## Arabidopsis thaliana At3g24170 Glutathione reductase, cytosolic [P48641]

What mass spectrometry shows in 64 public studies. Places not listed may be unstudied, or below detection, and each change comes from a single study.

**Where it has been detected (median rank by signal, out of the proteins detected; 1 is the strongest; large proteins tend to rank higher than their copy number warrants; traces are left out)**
leaf epidermis: no. 290 of 3700 (1 study)
cell suspension culture: no. 390 of 4800 (1 study)
seed: no. 400 of 4600 (2 studies, 380 to 430)
root: no. 430 of 4800 (7 studies, 170 to 660)
cultured cells: no. 440 of 3500 (3 studies, 360 to 580)
whole plant: no. 570 of 4600 (5 studies, 520 to 4300)
leaf epidermis (Arabidopsis thaliana with Fusarium graminearum): no. 510 of 3600 (1 study)
seedling: no. 600 of 3900 (20 studies, middle half 520 to 740)
shoot: no. 710 of 4400 (5 studies, 500 to 1200)
dry seed: no. 580 of 2800 (1 study)
seedling (Arabidopsis thaliana with Actinacidiphila cocklensis): no. 580 of 2400 (1 study)
seedling (Arabidopsis thaliana with Actinacidiphila bryophytorum): no. 590 of 2400 (1 study)
leaf: no. 740 of 2600 (14 studies, middle half 550 to 840)
rosette: no. 1100 of 3800 (3 studies, 300 to 1100)
mature pollen: no. 1300 of 3700 (1 study)

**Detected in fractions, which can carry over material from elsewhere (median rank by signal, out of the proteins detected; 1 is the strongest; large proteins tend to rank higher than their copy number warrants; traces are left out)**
cell suspension culture, soluble fraction: no. 100 of 6000 (1 study)
hypocotyl, cytosol: no. 180 of 2900 (1 study)
leaf apoplast, apoplastic fluid (Arabidopsis thaliana with Albugo laibachii): no. 220 of 2000 (1 study)
leaf apoplast, apoplastic fluid (Arabidopsis thaliana with Albugo candida): no. 290 of 2000 (1 study)
leaf apoplast, apoplastic fluid: no. 270 of 1800 (1 study)
cotyledon, soluble fraction: no. 300 of 1800 (1 study)
leaf, apoplastic fluid: no. 300 of 1300 (1 study)
seed, polysomes: no. 800 of 5300 (1 study)
seed, monosomes: no. 1300 of 6300 (1 study)
root, plasma membrane: no. 1200 of 4800 (1 study)

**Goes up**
G. diazotrophicus PAL5 volatiles (21 days) vs no volatiles, in roots of Arabidopsis thaliana seedlings: 3.3× (n=3)
24 h white light vs 0 h (etiolated), in whole seedlings of Arabidopsis thaliana Col-0 grown 3 days in the dark: 1.6× (n=3)
72 h white light vs 0 h (etiolated), in whole seedlings of Arabidopsis thaliana Col-0 grown 3 days in the dark: 2× (n=3)
96 h white light vs 0 h (etiolated), in whole seedlings of Arabidopsis thaliana Col-0 grown 3 days in the dark: 1.8× (n=3)
150 mM NaCl for 2 days vs untreated, in Col-0, in seedlings of Arabidopsis thaliana Col-0: 2.2× (n=3)
150 mM NaCl for 2 days vs untreated, in bes1-D, in seedlings of Arabidopsis thaliana bes1-D mutant: 2.5× (n=3)
var1-1 mutant vs wild type, under cold stress at 12 °C, in whole Arabidopsis thaliana plants: 1.9× (n=3)
nitrogen starvation vs control with nitrogen, in Arabidopsis thaliana Col-0 plants: 1.6× (n=4)
nitrogen starvation vs control with nitrogen, in atg7 knockout, in Arabidopsis thaliana plants: 1.6× (n=4)
nitrogen starvation vs control with nitrogen, in atg8 nine-gene mutant, in Arabidopsis thaliana plants: 1.5× (n=4)

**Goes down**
amiNAA10 knockdown vs wild type, in leaves of Arabidopsis thaliana: 2.8× (n=3)
amiNAA15 knockdown vs wild type, in leaves of Arabidopsis thaliana: 1.9× (n=3)